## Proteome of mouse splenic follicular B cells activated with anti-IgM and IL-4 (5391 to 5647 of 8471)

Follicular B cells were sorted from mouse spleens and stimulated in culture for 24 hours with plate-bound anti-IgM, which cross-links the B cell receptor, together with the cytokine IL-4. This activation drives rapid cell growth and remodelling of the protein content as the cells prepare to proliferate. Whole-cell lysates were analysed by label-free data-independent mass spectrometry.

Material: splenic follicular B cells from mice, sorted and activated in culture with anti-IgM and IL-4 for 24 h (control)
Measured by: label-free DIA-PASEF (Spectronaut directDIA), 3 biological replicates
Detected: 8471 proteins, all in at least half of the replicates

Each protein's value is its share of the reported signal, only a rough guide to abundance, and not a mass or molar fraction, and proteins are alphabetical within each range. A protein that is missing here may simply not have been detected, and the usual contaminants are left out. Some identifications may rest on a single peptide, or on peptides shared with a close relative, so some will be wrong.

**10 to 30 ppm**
Apoptosis-enhancing nuclease (Aen)
Bromodomain and PHD finger-containing protein 3 (Brpf3)
Protein BTG1 (Btg1)
Chromodomain-helicase-DNA-binding protein 6 (Chd6)
Dual specificity protein kinase CLK2 (Clk2)
Metal transporter CNNM3 (Cnnm3)
Heme A synthase COX15 (Cox15)
Diacylglycerol kinase delta (Dgkd)
Egl nine homolog 1 (Egln1)
Protein FAM133B (Fam133b)
FLYWCH-type zinc finger-containing protein 1 (Flywch1)
N-acetylgalactosamine-6-sulfatase (Galns)
BLOC-3 complex member HPS1 (Hps1)
Kinetochore-associated protein 1 (Kntc1)
Lipoyl amidotransferase LIPT1, mitochondrial (Lipt1)
Ribosome assembly protein METTL17, mitochondrial (Mettl17)
Small ribosomal subunit protein bS6m (Mrps6)
Condensin-2 complex subunit D3 (Ncapd3)
Nuclear factor 1 C-type (Nfic)
NTF2-related export protein 2 (Nxt2)
Origin recognition complex subunit 1 (Orc1)
Serine/threonine-protein kinase PAK 4 (Pak4)
Pantothenate kinase 1 (Pank1)
Pannexin-1 (Panx1)
p53 and DNA damage-regulated protein 1 (Pdrg1)
Pleckstrin homology domain-containing family G member 2 (Plekhg2)
Ribonuclease P/MRP protein subunit POP5 (Pop5)
Protein phosphatase 1 regulatory subunit 12C (Ppp1r12c)
Mitochondrial ribonuclease P catalytic subunit (Prorp)
UPF0690 protein C1orf52 homolog (Q9CWU4)
Transcription factor RFX3 (Rfx3)
Regulator of microtubule dynamics protein 1 (Rmdn1)
E3 ubiquitin-protein ligase RNF25 (Rnf25)
O-phosphoseryl-tRNA(Sec) selenium transferase (Sepsecs)
High affinity cationic amino acid transporter 1 (Slc7a1)
CMP-N-acetylneuraminate-beta-galactosamide-alpha-2,3-sialyltransferase 1 (St3gal1)
TBC1 domain family member 23 (Tbc1d23)
TIR domain-containing adapter molecule 1 (Ticam1)
Complex I assembly factor TIMMDC1, mitochondrial (Timmdc1)
Taperin (Tprn)
Zinc finger protein 131 (Znf131)
Zinc finger protein 787 (Znf787)

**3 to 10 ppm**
Actin-related protein 6 (Actr6)
tRNA-specific adenosine deaminase 1 (Adat1)
2-aminoethanethiol dioxygenase (Ado)
AF4/FMR2 family member 4 (Aff4)
Arf-GAP with GTPase, ANK repeat and PH domain-containing protein 3 (Agap3)
Arf-GAP domain and FG repeat-containing protein 2 (Agfg2)
1-acyl-sn-glycerol-3-phosphate acyltransferase epsilon (Agpat5)
Cytosolic carboxypeptidase 1 (Agtpbp1)
tRNA (carboxymethyluridine(34)-5-O)-methyltransferase ALKBH8 (Alkbh8)
AP-3 complex subunit mu-2 (Ap3m2)
AP-4 complex subunit mu-1 (Ap4m1)
AT-rich interactive domain-containing protein 5B (Arid5b)
Armadillo repeat-containing protein 5 (Armc5)
Aryl hydrocarbon receptor nuclear translocator (Arnt)
Ankyrin repeat and SOCS box protein 6 (Asb6)
Histone chaperone ASF1A (Asf1a)
Putative Polycomb group protein ASXL2 (Asxl2)
Autophagy-related protein 13 (Atg13)
B-cell CLL/lymphoma 9 protein (Bcl9)
BCLAF1 and THRAP3 family member 3 (Bclaf3)
BEN domain-containing protein 5 (Bend5)
RecQ-like DNA helicase BLM (Blm)
Bridge-like lipid transfer protein family member 1 (Bltp1)
Polycomb complex protein BMI-1 (Bmi1)
BCL2/adenovirus E1B 19 kDa protein-interacting protein 2 (Bnip2)
BCL2/adenovirus E1B 19 kDa protein-interacting protein 3-like (Bnip3l)
Calmodulin-regulated spectrin-associated protein 2 (Camsap2)
Caspase-9 (Casp9)
Coiled-coil domain-containing protein 174 (Ccdc174)
Copper chaperone for superoxide dismutase (Ccs)
Cyclin-dependent kinase 8 (Cdk8)
CDKN2AIP N-terminal-like protein (Cdkn2aipnl)
Centrosomal protein of 95 kDa (Cep95)
Centrin-3 (Cetn3)
Charged multivesicular body protein 2b (Chmp2b)
Carbohydrate sulfotransferase 10 (Chst10)
Chromosome transmission fidelity protein 18 homolog (Chtf18)
Creatine kinase B-type (Ckb)
C-Maf-inducing protein (Cmip)
CB1 cannabinoid receptor-interacting protein 1 (Cnrip1)
COMM domain-containing protein 1 (Commd1)
Cathepsin O (Ctso)
Cytochrome b-245 light chain (Cyba)
Cytochrome P450 4V2 (Cyp4v2)
Cytohesin-interacting protein (Cytip)
DET1- and DDB1-associated protein 1 (Dda1)
Sphingolipid delta(4)-desaturase DES1 (Degs1)
DENN domain-containing protein 1A (Dennd1a)
DnaJ homolog subfamily C member 1 (Dnajc1)
Probable E3 ubiquitin-protein ligase DTX2 (Dtx2)
RNA/RNP complex-1-interacting phosphatase (Dusp11)
Etoposide-induced protein 2.4 (Ei24)
Eukaryotic translation initiation factor 1b (Eif1b)
ELMO domain-containing protein 2 (Elmod2)
Ectonucleoside triphosphate diphosphohydrolase 6 (Entpd6)
Endoplasmic reticulum-Golgi intermediate compartment protein 2 (Ergic2)
Endoplasmic reticulum-Golgi intermediate compartment protein 3 (Ergic3)
F-box only protein 28 (Fbxo28)
F-box only protein 42 (Fbxo42)
F-box only protein 46 (Fbxo46)
Adrenodoxin, mitochondrial (Fdx1)
FUN14 domain-containing protein 1 (Fundc1)
Gigaxonin (Gan)
2-amino-3-ketobutyrate coenzyme A ligase, mitochondrial (Gcat)
GH3 domain-containing protein (Ghdc)
Alpha-galactosidase A (Gla)
Protein Aster-A (Gramd1a)
GrpE protein homolog 2, mitochondrial (Grpel2)
GSK3B-interacting protein (Gskip)
GTP-binding protein 10 (Gtpbp10)
GTP-binding protein 8 (Gtpbp8)
11-beta-hydroxysteroid dehydrogenase 1 (Hsd11b1)
Probable gluconokinase (Idnk)
Interferon-induced protein with tetratricopeptide repeats 3 (Ifit3)
Ig heavy chain V region 108A (Igh-VJ558)
Inhibitor of nuclear factor kappa-B kinase subunit epsilon (Ikbke)
Interleukin-1 receptor accessory protein (Il1rap)
D3Z3INO80 complex subunit E (Ino80e)
Insulin receptor substrate 2 (Irs2)
Integrin beta-7 (Itgb7)
Katanin p80 WD40 repeat-containing subunit B1 (Katnb1)
Kinesin-like protein KIF16B (Kif16b)
Kinesin-like protein KIFC1 (Kifc1)
Krueppel-like factor 13 (Klf13)
Kelch-like protein 36 (Klhl36)
Kelch-like protein 9 (Klhl9)
Lethal(3)malignant brain tumor-like protein 2 (L3mbtl2)
Ragulator complex protein LAMTOR4 (Lamtor4)
Galectin-3 (Lgals3)
Lipoyl synthase, mitochondrial (Lias)
Octanoyl-[acyl-carrier-protein]:protein N-octanoyltransferase LIPT2, mitochondrial (Lipt2)
Leucine-rich repeat flightless-interacting protein 2 (Lrrfip2)
Leucine-zipper-like transcriptional regulator 1 (Lztr1)
Macrophage immunometabolism regulator (Macir)
Repressor of RNA polymerase III transcription MAF1 homolog (Maf1)
Dual specificity mitogen-activated protein kinase kinase 5 (Map2k5)
Chromatin modification-related protein MEAF6 (Meaf6)
MTOR-associated protein MEAK7 (Meak7)
Mediator of RNA polymerase II transcription subunit 13-like (Med13l)
tRNA N(3)-cytidine methyltransferase METTL2 (Mettl2)
Probable methyltransferase-like protein 25 (Mettl25)
N(6)-adenine-specific methyltransferase METTL4 (Mettl4)
E3 ubiquitin-protein ligase MIB1 (Mib1)
MICAL-like protein 1 (Micall1)
MLX-interacting protein (Mlxip)
Molybdenum cofactor biosynthesis protein 1 (Mocs1)
MPN domain-containing protein (Mpnd)
Myocardin-related transcription factor A (Mrtfa)
Male-specific lethal 1 homolog (Msl1)
5-formyltetrahydrofolate cyclo-ligase (Mthfs)
Peptide chain release factor 1-like, mitochondrial (Mtrf1l)
Unconventional myosin-If (Myo1f)
Deubiquitinase MYSM1 (Mysm1)
N-alpha-acetyltransferase 38, NatC auxiliary subunit (Naa38)
NAD kinase (Nadk)
Cytoplasmic protein NCK2 (Nck2)
NADH dehydrogenase [ubiquinone] 1 alpha subcomplex assembly factor 4 (Ndufaf4)
Neudesin (Nenf)
Nucleoside diphosphate kinase homolog 7 (Nme7)
Nicotinamide/nicotinic acid mononucleotide adenylyltransferase 3 (Nmnat3)
GATOR1 complex protein NPRL2 (Nprl2)
Nuclear receptor-binding factor 2 (Nrbf2)
Mitochondrial coenzyme A diphosphatase NUDT8 (Nudt8)
2-oxoglutarate and iron-dependent oxygenase domain-containing protein 3 (Ogfod3)
Inactive ubiquitin thioesterase OTULINL (Otulinl)
Mitochondrial import inner membrane translocase subunit TIM16 (Pam16)
Protein-L-isoaspartate O-methyltransferase domain-containing protein 2 (Pcmtd2)
Peptide deformylase, mitochondrial (Pdf)
Inactive tyrosine-protein kinase PEAK1 (Peak1)
6-phosphofructo-2-kinase/fructose-2,6-bisphosphatase 2 (Pfkfb2)
Phosphorylase b kinase gamma catalytic chain, liver/testis isoform (Phkg2)
PH domain leucine-rich repeat-containing protein phosphatase 2 (Phlpp2)
Phosphatidylinositol N-acetylglucosaminyltransferase subunit Q (Pigq)
GPI alpha-1,4-mannosyltransferase I, stabilizing subunit (Pigx)
cAMP-dependent protein kinase inhibitor gamma (Pkig)
Pleckstrin homology domain-containing family M member 2 (Plekhm2)
Phospholipid transfer protein (Pltp)
DNA polymerase subunit gamma-1 (Polg)
DNA-directed RNA polymerases I, II, and III subunit RPABC2 (Polr2f)
DNA-directed RNA polymerase II subunit GRINL1A (Polr2m)
Ribonuclease P protein subunit p29 (Pop4)
Phosphopantothenoylcysteine decarboxylase (Ppcdc)
Bone marrow proteoglycan (Prg2)
Uncharacterized protein KIAA0930 homolog (Q3UE31)
UPF0688 protein C1orf174 homolog (Q80WR5)
UPF0461 protein C5orf24 homolog (Q80X32)
Ras-related protein Rab-19 (Rab19)
Rab-like protein 3 (Rabl3)
Roquin-1 (Rc3h1)
RCC1-like G exchanging factor-like protein (Rcc1l)
A2A7Rearranged L-myc fusion sequence (Rlf)
E3 ubiquitin-protein ligase RNF13 (Rnf13)
E3 ubiquitin-protein ligase RNF169 (Rnf169)
Reactive oxygen species modulator 1 (Romo1)
Regulation of nuclear pre-mRNA domain-containing protein 1A (Rprd1a)
GTP-binding protein RAD (Rrad)
Ras-related GTP-binding protein A (Rraga)
RNA polymerase I-specific transcription initiation factor RRN3 (Rrn3)
Serine/Arginine-related protein 53 (Rsrc1)
S-adenosylmethionine sensor upstream of mTORC1 (Samtor)
Histone deacetylase complex subunit SAP30L (Sap30l)
Sterol regulatory element-binding protein cleavage-activating protein (Scap)
Saccharopine dehydrogenase-like oxidoreductase (Sccpdh)
N-lysine methyltransferase SETD6 (Setd6)
Serine/threonine-protein kinase Sgk3 (Sgk3)
Small G protein signaling modulator 3 (Sgsm3)
Single Ig IL-1-related receptor (Sigirr)
Signaling lymphocytic activation molecule (Slamf1)
Monocarboxylate transporter 1 (Slc16a1)
Equilibrative nucleoside transporter 3 (Slc29a3)
Anion exchange protein 2 (Slc4a2)
Schlafen family member 1 (Slfn1)
Small integral membrane protein 11 (Smim11)
Spermatogenesis-associated protein 13 (Spata13)
SPRY domain-containing protein 7 (Spryd7)
Signal recognition particle 19 kDa protein (Srp19)
SRSF protein kinase 3 (Srpk3)
Suppressor of tumorigenicity 14 protein homolog (St14)
Alpha-N-acetyl-neuraminyl-2,3-beta-galactosyl-1,3-N-acetyl-galactosaminide alpha-2,6-sialyltransferase (St6galnac4)
SURP and G-patch domain-containing protein 2 (Sugp2)
TATA box-binding protein-associated factor RNA polymerase I subunit A (Taf1a)
Transport and Golgi organization 2 homolog (Tango2)
Threonine--tRNA ligase 2, cytoplasmic (Tars3)
Protein TESPA1 (Tespa1)
TLE family member 5 (Tle5)
Transmembrane 9 superfamily member 1 (Tm9sf1)
Transmembrane and coiled-coil domain-containing protein 4 (Tmco4)
BOS complex subunit TMEM147 (Tmem147)
Cell cycle control protein 50A (Tmem30a)
Transmembrane protein 62 (Tmem62)
Transmembrane protease serine 6 (Tmprss6)
Trinucleotide repeat-containing gene 6A protein (Tnrc6a)
Mitochondrial import receptor subunit TOM20 homolog (Tomm20)
TP53-regulated inhibitor of apoptosis 1 (Triap1)
E3 ubiquitin-protein ligase TRIM11 (Trim11)
E3 ubiquitin-protein ligase TRIM23 (Trim23)
Thiosulfate sulfurtransferase/rhodanese-like domain-containing protein 3 (Tstd3)
Tetratricopeptide repeat protein 14 (Ttc14)
tRNA wybutosine-synthesizing protein 5 (Tyw5)
Ubiquitin-conjugating enzyme E2 B (Ube2b)
Uracil-DNA glycosylase (Ung)
Protein UXT (Uxt)
XIAP-associated factor 1 (Xaf1)
Q6Zinc finger and BTB domain containing 40 (Zbtb40)
Zinc finger CCHC domain-containing protein 10 (Zcchc10)
Zinc finger CCHC domain-containing protein 17 (Zcchc17)
Zinc finger protein ZFPM1 (Zfpm1)
Zinc finger protein with KRAB and SCAN domains 3 (Zkscan3)
Zinc finger protein 296 (Znf296)
Zinc finger protein 48 (Znf48)
Zinc finger protein 513 (Znf513)
Zinc finger protein 518A (Znf518a)
Zinc finger protein 574 (Znf574)
Zinc finger protein 639 (Znf639)
Protein zwilch homolog (Zwilch)